**Sister chromatid cohesion protein PDS5 homolog A (pds5a), Danio rerio**

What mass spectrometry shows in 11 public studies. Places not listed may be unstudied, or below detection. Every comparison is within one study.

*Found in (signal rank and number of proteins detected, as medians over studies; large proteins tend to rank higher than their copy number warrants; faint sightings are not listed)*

• retina  rank 290 of 1300 (1 study)
• embryo  rank 740 of 7700 (1 study)
• larval trunk  rank 680 of 5700 (1 study)
• gastrointestinal tract  rank 430 of 1700 (1 study)
• larva  rank 1100 of 6000 (1 study)
• brain  rank 480 of 800 (1 study)
• PAC2 cells  rank 1500 of 6400 (1 study)
• liver  rank 1500 of 5200 (1 study)
• atrium  rank 1900 of 5300 (1 study)
• ventricle  rank 2200 of 5000 (1 study)
• eye  rank 1600 of 2700 (1 study)
• sperm  rank 2600 of 4700 (1 study)